# AGE2 (ADP-ribosylation factor GTPase-activating protein effector protein 2) in Saccharomyces cerevisiae

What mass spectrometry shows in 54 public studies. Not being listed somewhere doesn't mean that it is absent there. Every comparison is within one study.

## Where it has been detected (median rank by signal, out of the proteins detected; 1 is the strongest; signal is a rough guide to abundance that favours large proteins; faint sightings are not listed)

* cultured cells | no. 1700 of 3600 (50 studies, middle half 1400 to 1900)

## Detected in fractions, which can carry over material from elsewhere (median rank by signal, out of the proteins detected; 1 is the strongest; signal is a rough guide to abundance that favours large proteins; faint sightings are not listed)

* cultured cells, 78,000 g pellet | no. 280 of 2800 (1 study)
* cultured cells, 24,000 g pellet | no. 480 of 3400 (1 study)
* cultured cells, cytosol | no. 590 of 2600 (1 study)
* cultured cells, 12,000 g pellet | no. 710 of 3600 (1 study)
* cultured cells, 1,000 g pellet | no. 790 of 3900 (1 study)
* cultured cells, 6,000 g pellet | no. 870 of 4000 (1 study)
* cultured cells, 3,000 g pellet | no. 1100 of 3900 (1 study)
* cultured cells, crude membranes | no. 1000 of 3500 (1 study)

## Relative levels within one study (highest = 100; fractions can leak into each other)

* fractions of cultured cells: crude membranes 100, carbonate-washed membranes 90, whole 67, ER membranes, Rtn1 immunoisolation 30
* fractions of cultured cells: 30 kDa filter retentate 100, 50 kDa filter retentate 45, 100 kDa filter retentate 24
* fractions of cultured cells: 78,000 g pellet 100, 24,000 g pellet 55, cytosol 42, 1,000 g pellet 42, down to 3,000 g pellet 35

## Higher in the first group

* Saccharomyces cerevisiae chemostat cultures at dilution rate 0.2 per hour | nitrogen limitation (C/N 50) vs carbon limitation | 1.4x (n=2)

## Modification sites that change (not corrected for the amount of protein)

* S159 phosphorylation (P40529): Saccharomyces cerevisiae wild-type cells grown in synthetic dextrose complete medium | nitrogen starvation vs exponential growth, wild type | 1.5x higher (n=6)
* S160 phosphorylation (P40529): Saccharomyces cerevisiae wild-type cells grown in synthetic dextrose complete medium | nitrogen starvation vs exponential growth, wild type | 1.7x lower (n=6)
* S162 phosphorylation (P40529): Saccharomyces cerevisiae wild-type cells grown in synthetic dextrose complete medium | nitrogen starvation vs exponential growth, wild type | 1.5x lower (n=6)
* S180 phosphorylation (P40529): Saccharomyces cerevisiae wild-type cells grown in synthetic dextrose complete medium | nitrogen starvation vs exponential growth, wild type | 3.7x lower (n=6)
* S180 phosphorylation (P40529): Saccharomyces cerevisiae BY4741 cells | starvation vs exponential growth | 2.5x higher (n=2)
* S183 phosphorylation (P40529): Saccharomyces cerevisiae wild-type cells grown in synthetic dextrose complete medium | nitrogen starvation vs exponential growth, wild type | 2.1x lower (n=6)
* S183 phosphorylation (P40529): Saccharomyces cerevisiae BY4741 cells | starvation vs exponential growth | 1.8x higher (n=2)
* S197 phosphorylation (P40529): Saccharomyces cerevisiae cells grown in SD medium | 8 days of starvation vs exponential growth, both untreated | 2.8x higher (n=3)
* S197 phosphorylation (P40529): Saccharomyces cerevisiae BY4741 cells | starvation vs exponential growth | 2.4x higher (n=2)
* S200 phosphorylation (P40529): Saccharomyces cerevisiae wild-type cells grown in synthetic dextrose complete medium | nitrogen starvation vs exponential growth, wild type | 1.8x lower (n=6)
* S200 phosphorylation (P40529): Saccharomyces cerevisiae BY4741 cells | starvation vs exponential growth | 3.2x higher (n=2)
* S207 phosphorylation (P40529): Saccharomyces cerevisiae wild-type cells grown in synthetic dextrose complete medium | nitrogen starvation vs exponential growth, wild type | 2.3x lower (n=6)
* S231 phosphorylation (P40529): Saccharomyces cerevisiae cells grown in synthetic dextrose complete medium | rapamycin for 1 h vs untreated, in npr1 deletion cells | 1.8x lower (n=3)
* S231 phosphorylation (P40529): Saccharomyces cerevisiae wild-type cells grown in synthetic dextrose complete medium | nitrogen starvation vs exponential growth, wild type | 2.2x lower (n=6)
* T182 phosphorylation (P40529): Saccharomyces cerevisiae BY4741 cells | starvation vs exponential growth | 1.6x higher (n=2)